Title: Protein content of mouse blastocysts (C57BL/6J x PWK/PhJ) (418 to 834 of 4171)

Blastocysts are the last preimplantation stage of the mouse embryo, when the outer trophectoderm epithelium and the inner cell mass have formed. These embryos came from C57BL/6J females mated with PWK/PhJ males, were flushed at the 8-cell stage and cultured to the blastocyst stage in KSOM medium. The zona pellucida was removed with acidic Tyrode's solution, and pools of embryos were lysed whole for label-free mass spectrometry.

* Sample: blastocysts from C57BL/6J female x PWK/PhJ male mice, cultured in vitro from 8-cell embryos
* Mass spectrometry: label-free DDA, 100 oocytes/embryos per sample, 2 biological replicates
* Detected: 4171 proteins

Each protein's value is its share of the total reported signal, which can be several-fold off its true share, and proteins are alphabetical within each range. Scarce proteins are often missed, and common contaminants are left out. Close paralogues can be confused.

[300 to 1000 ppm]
* Acadl (Long-chain specific acyl-CoA dehydrogenase, mitochondrial)
* Acadm (Medium-chain specific acyl-CoA dehydrogenase, mitochondrial)
* Acads (Short-chain specific acyl-CoA dehydrogenase, mitochondrial)
* Acsf2 (Medium-chain acyl-CoA ligase ACSF2, mitochondrial)
* Actb (Actin, cytoplasmic 1)
* Actr2 (Actin-related protein 2)
* Adss2 (Adenylosuccinate synthetase isozyme 2)
* Ahsa1 (Activator of 90 kDa heat shock protein ATPase homolog 1)
* Aimp1 (Aminoacyl tRNA synthase complex-interacting multifunctional protein 1)
* Alpl (Alkaline phosphatase, tissue-nonspecific isozyme)
* Alyref (THO complex subunit 4)
* Apex1 (DNA repair nuclease/redox regulator APEX1)
* Api5 (Apoptosis inhibitor 5)
* Aprt (Adenine phosphoribosyltransferase)
* Arf5 (ADP-ribosylation factor 5)
* Arg2 (Arginase-2, mitochondrial)
* Arpc1b (Actin-related protein 2/3 complex subunit 1B)
* Arpc2 (Actin-related protein 2/3 complex subunit 2)
* Atp2a2 (Sarcoplasmic/endoplasmic reticulum calcium ATPase 2)
* Atp5f1c (ATP synthase F(1) complex subunit gamma, mitochondrial)
* Banf1 (Barrier-to-autointegration factor)
* Cad (Multifunctional protein CAD)
* Capza1 (F-actin-capping protein subunit alpha-1)
* Capzb (F-actin-capping protein subunit beta)
* Cbx3 (Chromobox protein homolog 3)
* Cdc42 (Cell division control protein 42 homolog)
* Cdc5l (Cell division cycle 5-like protein)
* Chd4 (Chromodomain-helicase-DNA-binding protein 4)
* Copa (Coatomer subunit alpha)
* Copb1 (Coatomer subunit beta)
* Copb2 (Coatomer subunit beta')
* Copg1 (Coatomer subunit gamma-1)
* Cops4 (COP9 signalosome complex subunit 4)
* Coro1c (Coronin-1C)
* Cox4i1 (Cytochrome c oxidase subunit 4 isoform 1, mitochondrial)
* Cox5a (Cytochrome c oxidase subunit 5A, mitochondrial)
* Cpt2 (Carnitine O-palmitoyltransferase 2, mitochondrial)
* Csnk2a1 (Casein kinase II subunit alpha)
* Ctnnd1 (Catenin delta-1)
* Ctsc (Dipeptidyl peptidase 1)
* Cttn (Src substrate cortactin)
* Cul1 (Cullin-1)
* Cyb5r3 (NADH-cytochrome b5 reductase 3)
* Dars1 (Aspartate--tRNA ligase, cytoplasmic)
* Ddx1 (ATP-dependent RNA helicase DDX1)
* Ddx39b (Spliceosome RNA helicase Ddx39b)
* Dhx15 (ATP-dependent RNA helicase DHX15)
* Dnaja2 (DnaJ homolog subfamily A member 2)
* Dnajc7 (DnaJ homolog subfamily C member 7)
* Dnm1l (Dynamin-1-like protein)
* Dsp (Desmoplakin)
* Dstn (Destrin)
* Edc4 (Enhancer of mRNA-decapping protein 4)
* Eea1 (Early endosome antigen 1)
* Eif1b (Eukaryotic translation initiation factor 1b)
* Eif3c (Eukaryotic translation initiation factor 3 subunit C)
* Eif3d (Eukaryotic translation initiation factor 3 subunit D)
* Eif3e (Eukaryotic translation initiation factor 3 subunit E)
* Eif3f (Eukaryotic translation initiation factor 3 subunit F)
* Eif3g (Eukaryotic translation initiation factor 3 subunit G)
* Eif3i (Eukaryotic translation initiation factor 3 subunit I)
* Eif3j1/Eif3j2 (Eukaryotic translation initiation factor 3 subunit J-A)
* Eif3m (Eukaryotic translation initiation factor 3 subunit M)
* Eif4b (Eukaryotic translation initiation factor 4B)
* Eif6 (Eukaryotic translation initiation factor 6)
* Elob (Elongin-B)
* Eloc (Elongin-C)
* Erh (Enhancer of rudimentary homolog)
* Fahd2a (Oxaloacetate tautomerase Fahd2a, mitochondrial)
* Fau (Ubiquitin-like FUBI-ribosomal protein eS30 fusion protein)
* Fbl (rRNA 2'-O-methyltransferase fibrillarin)
* Fus (RNA-binding protein FUS)
* G3bp1 (Ras GTPase-activating protein-binding protein 1)
* Ganab (Neutral alpha-glucosidase AB)
* Gart (Trifunctional purine biosynthetic protein adenosine-3)
* Gatd3 (Glutamine amidotransferase-like class 1 domain-containing protein 3, mitochondrial)
* Gcn1 (Stalled ribosome sensor GCN1)
* Gnb1 (Guanine nucleotide-binding protein G(I)/G(S)/G(T) subunit beta-1)
* Gyg1 (Glycogenin-1)
* H1-4 (Histone H1.4)
* H2az2/H2az1 (Histone H2A.V)
* Hadh (Hydroxyacyl-coenzyme A dehydrogenase, mitochondrial)
* Hadhb (Trifunctional enzyme subunit beta, mitochondrial)
* Hat1 (Histone acetyltransferase type B catalytic subunit)
* Huwe1 (E3 ubiquitin-protein ligase HUWE1)
* Hyou1 (Hypoxia up-regulated protein 1)
* Iars1 (Isoleucine--tRNA ligase, cytoplasmic)
* Idh1 (Isocitrate dehydrogenase [NADP] cytoplasmic)
* Idh2 (Isocitrate dehydrogenase [NADP], mitochondrial)
* Idh3g (Isocitrate dehydrogenase [NAD] subunit gamma 1, mitochondrial)
* Igf2bp1 (Insulin-like growth factor 2 mRNA-binding protein 1)
* Igf2bp2 (Insulin-like growth factor 2 mRNA-binding protein 2)
* Igf2r (Cation-independent mannose-6-phosphate receptor)
* Jup (Junction plakoglobin)
* Kars1 (Lysine--tRNA ligase)
* Kpna2 (Importin subunit alpha-1)
* Ktn1 (Kinectin)
* Lamc1 (Laminin subunit gamma-1)
* Lamp1 (Lysosome-associated membrane glycoprotein 1)
* Macroh2a1 (Core histone macro-H2A.1)
* Marchf5 (E3 ubiquitin-protein ligase MARCHF5)
* Marcks (Myristoylated alanine-rich C-kinase substrate)
* Mars1 (Methionine--tRNA ligase, cytoplasmic)
* Mat2a (S-adenosylmethionine synthase isoform type-2)
* Mcm2 (DNA replication licensing factor MCM2)
* Mcm5 (DNA replication licensing factor MCM5)
* Mcm7 (DNA replication licensing factor MCM7)
* Mdh1 (Malate dehydrogenase, cytoplasmic)
* Metap2 (Methionine aminopeptidase 2)
* Mif (Macrophage migration inhibitory factor)
* Msn (Moesin)
* Mtco2 (Cytochrome c oxidase subunit 2)
* Mtrex (Exosome RNA helicase MTR4)
* Myef2 (Myelin expression factor 2)
* Myo1b (Unconventional myosin-Ib)
* Nap1l1 (Nucleosome assembly protein 1-like 1)
* Nap1l4 (Nucleosome assembly protein 1-like 4)
* Nherf1 (Na(+)/H(+) exchange regulatory cofactor NHE-RF1)
* Nipsnap2 (Protein NipSnap homolog 2)
* Nlrp9b (NACHT, LRR and PYD domains-containing protein 9B)
* Nono (Non-POU domain-containing octamer-binding protein)
* Nop58 (Nucleolar protein 58)
* Nsfl1c (NSFL1 cofactor p47)
* Nub1 (NEDD8 ultimate buster 1)
* Nudc (Nuclear migration protein nudC)
* Nutf2 (Nuclear transport factor 2)
* Oas1c (Inactive 2'-5' oligoadenylate synthetase 1C)
* Ostf1 (Osteoclast-stimulating factor 1)
* Paics (Bifunctional phosphoribosylaminoimidazole carboxylase/phosphoribosylaminoimidazole succinocarboxamide synthetase)
* Park7 (Parkinson disease protein 7 homolog)
* Parp1 (Poly [ADP-ribose] polymerase 1)
* Parp14 (Protein mono-ADP-ribosyltransferase PARP14)
* Pdlim1 (PDZ and LIM domain protein 1)
* Pdxk (Pyridoxal kinase)
* Pdzk1 (Na(+)/H(+) exchange regulatory cofactor NHE-RF3)
* Pfas (Phosphoribosylformylglycinamidine synthase)
* Pgs1 (CDP-diacylglycerol--glycerol-3-phosphate 3-phosphatidyltransferase, mitochondrial)
* Plin3 (Perilipin-3)
* Ppa1 (Inorganic pyrophosphatase)
* Ppib (Peptidyl-prolyl cis-trans isomerase B)
* Prdx3 (Thioredoxin-dependent peroxide reductase, mitochondrial)
* Prdx6 (Peroxiredoxin-6)
* Prps1/Prps2 (Ribose-phosphate pyrophosphokinase 1)
* Psma1 (Proteasome subunit alpha type-1)
* Psma2 (Proteasome subunit alpha type-2)
* Psma3 (Proteasome subunit alpha type-3)
* Psma4 (Proteasome subunit alpha type-4)
* Psma6 (Proteasome subunit alpha type-6)
* Psmb1 (Proteasome subunit beta type-1)
* Psmb3 (Proteasome subunit beta type-3)
* Psmb4 (Proteasome subunit beta type-4)
* Psmb6 (Proteasome subunit beta type-6)
* Psmc5 (26S proteasome regulatory subunit 8)
* Psmc6 (26S proteasome regulatory subunit 10B)
* Psmd13 (26S proteasome non-ATPase regulatory subunit 13)
* Psmd3 (26S proteasome non-ATPase regulatory subunit 3)
* Psmd4 (26S proteasome non-ATPase regulatory subunit 4)
* Psmd5 (26S proteasome non-ATPase regulatory subunit 5)
* Puf60 (Poly(U)-binding-splicing factor PUF60)
* Qars1 (Glutamine--tRNA ligase)
* Rab11b (Ras-related protein Rab-11B)
* Rab7a (Ras-related protein Rab-7a)
* Ranbp2 (E3 SUMO-protein ligase RanBP2)
* Rangap1 (Ran GTPase-activating protein 1)
* Rbbp4 (Histone-binding protein RBBP4)
* Rbm14 (RNA-binding protein 14)
* Rcc2 (Protein RCC2)
* Rpl13a (Large ribosomal subunit protein uL13)
* Rpl21 (Large ribosomal subunit protein eL21)
* Rpl24 (Large ribosomal subunit protein eL24)
* Rpl26 (Large ribosomal subunit protein uL24)
* Rpl28 (Large ribosomal subunit protein eL28)
* Rpl32 (Large ribosomal subunit protein eL32)
* Rps15 (Small ribosomal subunit protein uS19)
* Rps21 (Small ribosomal subunit protein eS21)
* Rps23 (Small ribosomal subunit protein uS12)
* Rps24 (Small ribosomal subunit protein eS24)
* Rps26 (Small ribosomal subunit protein eS26)
* Rps27 (Small ribosomal subunit protein eS27)
* Rrm1 (Ribonucleoside-diphosphate reductase large subunit)
* Rtcb (RNA-splicing ligase RtcB homolog)
* Ruvbl2 (RuvB-like 2)
* Sae1 (SUMO-activating enzyme subunit 1)
* Sall4 (Sal-like protein 4)
* Sars1 (Serine--tRNA ligase, cytoplasmic)
* Sdha (Succinate dehydrogenase [ubiquinone] flavoprotein subunit, mitochondrial)
* Sec31a (Protein transport protein Sec31A)
* Septin2 (Septin-2)
* Serpinb6 (Serpin B6)
* Sf3a1 (Splicing factor 3A subunit 1)
* Sf3b3 (Splicing factor 3B subunit 3)
* Slc25a31 (ADP/ATP translocase 4)
* Smarca5 (SWI/SNF-related matrix-associated actin-dependent regulator of chromatin subfamily A member 5)
* Smarcc1 (SWI/SNF complex subunit SMARCC1)
* Snrpd3 (Small nuclear ribonucleoprotein Sm D3)
* Snu13 (NHP2-like protein 1)
* Sptbn1 (Spectrin beta chain, non-erythrocytic 1)
* Srrm2 (Serine/arginine repetitive matrix protein 2)
* Srsf1 (Serine/arginine-rich splicing factor 1)
* Srsf2 (Serine/arginine-rich splicing factor 2)
* Srsf3 (Serine/arginine-rich splicing factor 3)
* Srsf7 (Serine/arginine-rich splicing factor 7)
* Ssb (Lupus La protein homolog)
* Ssrp1 (FACT complex subunit SSRP1)
* St13 (Hsc70-interacting protein)
* Stoml2 (Stomatin-like protein 2, mitochondrial)
* Strap (Serine-threonine kinase receptor-associated protein)
* Sucla2 (Succinate--CoA ligase [ADP-forming] subunit beta, mitochondrial)
* Suclg1 (Succinate--CoA ligase [ADP/GDP-forming] subunit alpha, mitochondrial)
* Suclg2 (Succinate--CoA ligase [GDP-forming] subunit beta, mitochondrial)
* Supt16h (FACT complex subunit SPT16)
* Supt5h (Transcription elongation factor SPT5)
* Tdrp (Testis development-related protein)
* Timm13 (Mitochondrial import inner membrane translocase subunit Tim13)
* Tjp1 (Tight junction protein 1)
* Tjp2 (Tight junction protein 2)
* Tmpo (Lamina-associated polypeptide 2, isoforms alpha/zeta)
* Tnpo1 (Transportin-1)
* Top1 (DNA topoisomerase 1)
* Tpd52 (Tumor protein D52)
* Trap1 (Heat shock protein 75 kDa, mitochondrial)
* Trip12 (E3 ubiquitin-protein ligase TRIP12)
* Tuba1b (Tubulin alpha-1B chain)
* Tubb5 (Tubulin beta-5 chain)
* Tubb6 (Tubulin beta-6 chain)
* Txnl1 (Thioredoxin-like protein 1)
* Ube2i (SUMO-conjugating enzyme UBC9)
* Ube2k (Ubiquitin-conjugating enzyme E2 K)
* Ube2l3 (Ubiquitin-conjugating enzyme E2 L3)
* Ube2n (Ubiquitin-conjugating enzyme E2 N)
* Ubqln1 (Ubiquilin-1)
* Ubxn1 (UBX domain-containing protein 1)
* Uggt1 (UDP-glucose:glycoprotein glucosyltransferase 1)
* Uhrf1 (E3 ubiquitin-protein ligase UHRF1)
* Upf1 (Regulator of nonsense transcripts 1)
* Usp48 (Ubiquitin carboxyl-terminal hydrolase 48)
* Usp7 (Ubiquitin carboxyl-terminal hydrolase 7)
* Vapa (Vesicle-associated membrane protein-associated protein A)
* Vars1 (Valine--tRNA ligase)
* Vcl (Vinculin)
* Vps35 (Vacuolar protein sorting-associated protein 35)
* Xpnpep1 (Xaa-Pro aminopeptidase 1)
* Ybx3 (Y-box-binding protein 3)
* Ywhab (14-3-3 protein beta/alpha)
* Ywhah (14-3-3 protein eta)

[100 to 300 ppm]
* Abce1 (ATP-binding cassette sub-family E member 1)
* Acin1 (Apoptotic chromatin condensation inducer in the nucleus)
* Ada (Adenosine deaminase)
* Adk (Adenosine kinase)
* Adprh (ADP-ribosylhydrolase ARH1)
* Afdn (Afadin)
* Afg3l2 (Mitochondrial inner membrane m-AAA protease component AFG3L2)
* Aifm1 (Apoptosis-inducing factor 1, mitochondrial)
* Aimp2 (Aminoacyl tRNA synthase complex-interacting multifunctional protein 2)
* Aldh4a1 (Delta-1-pyrroline-5-carboxylate dehydrogenase, mitochondrial)
* Aldh6a1 (Methylmalonate-semialdehyde/malonate-semialdehyde dehydrogenase [acylating], mitochondrial)
* Anp32e (Acidic leucine-rich nuclear phosphoprotein 32 family member E)
* Ap2m1 (AP-2 complex subunit mu)
* Arhgap1 (Rho GTPase-activating protein 1)
* Arl8b (ADP-ribosylation factor-like protein 8B)
* Arpc3 (Actin-related protein 2/3 complex subunit 3)
* Arpc5 (Actin-related protein 2/3 complex subunit 5)
* Atox1 (Copper transport protein ATOX1)
* Atp5f1d (ATP synthase F(1) complex subunit delta, mitochondrial)
* Atp5pf (ATP synthase peripheral stalk subunit F6, mitochondrial)
* Atxn2l (Ataxin-2-like protein)
* Btf3l4 (Transcription factor BTF3 homolog 4)
* Bzw1 (eIF5-mimic protein 2)
* Carhsp1 (Calcium-regulated heat stable protein 1)
* Cbx1 (Chromobox protein homolog 1)
* Cd2ap (CD2-associated protein)
* Cd63 (CD63 antigen)
* Cdk1 (Cyclin-dependent kinase 1)
* Cdv3 (Protein CDV3)
* Cgn (Cingulin)
* Chdh (Choline dehydrogenase, mitochondrial)
* Chmp4b (Charged multivesicular body protein 4b)
* Cisd1 (CDGSH iron-sulfur domain-containing protein 1)
* Cnot1 (CCR4-NOT transcription complex subunit 1)
* Cope (Coatomer subunit epsilon)
* Cops2 (COP9 signalosome complex subunit 2)
* Cops3 (COP9 signalosome complex subunit 3)
* Cops5 (COP9 signalosome complex subunit 5)
* Cops6 (COP9 signalosome complex subunit 6)
* Cox17 (Cytochrome c oxidase copper chaperone)
* Csde1 (Cold shock domain-containing protein E1)
* Csnk2b (Casein kinase II subunit beta)
* Ctsa (Lysosomal protective protein)
* Ctsb (Cathepsin B)
* Cul4b (Cullin-4B)
* Ddah1 (N(G),N(G)-dimethylarginine dimethylaminohydrolase 1)
* Ddost (Dolichyl-diphosphooligosaccharide--protein glycosyltransferase 48 kDa subunit)
* Ddx17 (Probable ATP-dependent RNA helicase DDX17)
* Ddx19a (ATP-dependent RNA helicase DDX19A)
* Ddx6 (Probable ATP-dependent RNA helicase DDX6)
* Dkc1 (H/ACA ribonucleoprotein complex subunit DKC1)
* Echs1 (Enoyl-CoA hydratase, mitochondrial)
* Eif2a (Eukaryotic translation initiation factor 2A)
* Eif3h (Eukaryotic translation initiation factor 3 subunit H)
* Eif3k (Eukaryotic translation initiation factor 3 subunit K)
* Eif4a3 (Eukaryotic initiation factor 4A-III)
* Eif4h (Eukaryotic translation initiation factor 4H)
* Eif5 (Eukaryotic translation initiation factor 5)
* Eif5b (Eukaryotic translation initiation factor 5B)
* Elavl1 (ELAV-like protein 1)
* Epb41l2 (Band 4.1-like protein 2)
* Etf1 (Eukaryotic peptide chain release factor subunit 1)
* Ezr (Ezrin)
* F11r (Junctional adhesion molecule A)
* Folr1 (Folate receptor alpha)
* Ftsj3 (pre-rRNA 2'-O-ribose RNA methyltransferase FTSJ3)
* Fubp1 (Far upstream element-binding protein 1)
* Fxr1 (RNA-binding protein FXR1)
* Gabarapl2 (Gamma-aminobutyric acid receptor-associated protein-like 2)
* Gda (Guanine deaminase)
* Get3 (ATPase GET3)
* Gk5 (Glycerol kinase 5)
* Glrx (Glutaredoxin-1)
* Glul (Glutamine synthetase)
* Gnai2 (Guanine nucleotide-binding protein G(i) subunit alpha-2)
* Gnb2 (Guanine nucleotide-binding protein G(I)/G(S)/G(T) subunit beta-2)
* Gsta4 (Glutathione S-transferase A4)
* Gstm5 (Glutathione S-transferase Mu 5)
* Hnrnpdl (Heterogeneous nuclear ribonucleoprotein D-like)
* Hsd17b10 (3-hydroxyacyl-CoA dehydrogenase type-2)
* Hsd17b4 (Peroxisomal multifunctional enzyme type 2)
* Jpt1 (Jupiter microtubule associated homolog 1)
* Kgd4 (Alpha-ketoglutarate dehydrogenase component 4)
* Kif23 (Kinesin-like protein KIF23)
* L1td1 (LINE-1 type transposase domain-containing protein 1)
* Lamb1 (Laminin subunit beta-1)
* Lamtor1 (Ragulator complex protein LAMTOR1)
* Lars1 (Leucine--tRNA ligase, cytoplasmic)
* Letm1 (Mitochondrial proton/calcium exchanger protein)
* Lgals3 (Galectin-3)
* Lig1 (DNA ligase 1)
* Lrrc47 (Leucine-rich repeat-containing protein 47)
* Lrrfip1 (Leucine-rich repeat flightless-interacting protein 1)
* Mapk1 (Mitogen-activated protein kinase 1)
* Mapre1 (Microtubule-associated protein RP/EB family member 1)
* Metap1 (Methionine aminopeptidase 1)
* Mgst3 (Glutathione S-transferase 3, mitochondrial)
* Msh6 (DNA mismatch repair protein Msh6)
* Myo9a (Unconventional myosin-IXa)
* Ndufs1 (NADH-ubiquinone oxidoreductase 75 kDa subunit, mitochondrial)
* Nolc1 (Nucleolar and coiled-body phosphoprotein 1)
* Nop2 (28S rRNA (cytosine-C(5))-methyltransferase)
* Npl (N-acetylneuraminate lyase)
* Nup155 (Nuclear pore complex protein Nup155)
* Nup93 (Nuclear pore complex protein Nup93)
* Ooep (Oocyte-expressed protein homolog)
* Opa1 (Dynamin-like GTPase OPA1, mitochondrial)
* Otub1 (Ubiquitin thioesterase OTUB1)
* Pabpn1 (Polyadenylate-binding protein 2)
* Paox (Peroxisomal N(1)-acetyl-spermine/spermidine oxidase)
* Pdcd11 (Protein RRP5 homolog)
* Pdcd4 (Programmed cell death protein 4)
* Pdlim5 (PDZ and LIM domain protein 5)
* Pelp1 (Proline-, glutamic acid- and leucine-rich protein 1)
* Plcd1 (1-phosphatidylinositol 4,5-bisphosphate phosphodiesterase delta-1)
* Ppid (Peptidyl-prolyl cis-trans isomerase D)
* Ppp2cb (Serine/threonine-protein phosphatase 2A catalytic subunit beta isoform)
* Prkcsh (Glucosidase 2 subunit beta)
* Prrc2c (Protein PRRC2C)
* Prune1 (Exopolyphosphatase PRUNE1)
* Psmb5 (Proteasome subunit beta type-5)
* Psmd12 (26S proteasome non-ATPase regulatory subunit 12)
* Psmd6 (26S proteasome non-ATPase regulatory subunit 6)
* Psmd7 (26S proteasome non-ATPase regulatory subunit 7)
* Psme3 (Proteasome activator complex subunit 3)
* Ptgr1 (Prostaglandin reductase 1)
* Rab5c (Ras-related protein Rab-5C)
* Rab6a (Ras-related protein Rab-6A)
* Rbm39 (RNA-binding protein 39)
* Rbmxl1 (RNA binding motif protein, X-linked-like-1)
* Rcc1 (Regulator of chromosome condensation)
* Rfc4 (Replication factor C subunit 4)
* Rhoa (Transforming protein RhoA)
* Rnpep (Aminopeptidase B)
* Rpl35 (Large ribosomal subunit protein uL29)
* Rps15a (Small ribosomal subunit protein uS8)
* Rrbp1 (Ribosome-binding protein 1)
* Rufy1 (RUN and FYVE domain-containing protein 1)
* Sarnp (SAP domain-containing ribonucleoprotein)
* Sart3 (Spliceosome associated factor 3, U4/U6 recycling protein)
* Sec13 (Protein SEC13 homolog)
* Sf3a3 (Splicing factor 3A subunit 3)
* Slc25a4 (ADP/ATP translocase 1)
* Slc2a3 (Solute carrier family 2, facilitated glucose transporter member 3)
* Slc3a2 (Amino acid transporter heavy chain SLC3A2)
* Smc1a (Structural maintenance of chromosomes protein 1A)
* Snrpd2 (Small nuclear ribonucleoprotein Sm D2)
* Spin1 (Spindlin-1)
* Srm (Spermidine synthase)
* Srrm1 (Serine/arginine repetitive matrix protein 1)
* Stat3 (Signal transducer and activator of transcription 3)
* Sub1 (Activated RNA polymerase II transcriptional coactivator p15)
* Sumo2 (Small ubiquitin-related modifier 2)
* Tars1 (Threonine--tRNA ligase 1, cytoplasmic)
* Timm44 (Mitochondrial import inner membrane translocase subunit TIM44)
* Tomm70 (Mitochondrial import receptor subunit TOM70)
* Tpd52l2 (Tumor protein D54)
* Tpp2 (Tripeptidyl-peptidase 2)
* Tspan8 (Tetraspanin-8)
* Tuba4a (Tubulin alpha-4A chain)
* Tubb2a (Tubulin beta-2A chain)
* Txnrd1 (Thioredoxin reductase 1, cytoplasmic)
* U2af1 (Splicing factor U2AF 35 kDa subunit)
* Ubap2 (Ubiquitin-associated protein 2)
* Uchl3/Uchl4 (Ubiquitin carboxyl-terminal hydrolase isozyme L3)
* Ugp2 (UTP--glucose-1-phosphate uridylyltransferase)
* Upp1 (Uridine phosphorylase 1)
* Uqcrfs1 (Cytochrome b-c1 complex subunit Rieske, mitochondrial)
* Uso1 (General vesicular transport factor p115)
* Wdr12 (Ribosome biogenesis protein WDR12)
* Zbed3 (Zinc finger BED domain-containing protein 3)
* Zyx (Zyxin)